== Gossypium hirsutum LOC107908998 (Alpha-galactosidase) ==

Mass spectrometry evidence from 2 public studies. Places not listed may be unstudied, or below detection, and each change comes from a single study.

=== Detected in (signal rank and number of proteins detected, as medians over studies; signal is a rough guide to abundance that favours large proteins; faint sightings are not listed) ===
* pollen: no. 250 of 810 (1 study)
* mature pollen: no. 620 of 4400 (1 study)
* pollen, binucleate microspore stage: no. 1100 of 4500 (1 study)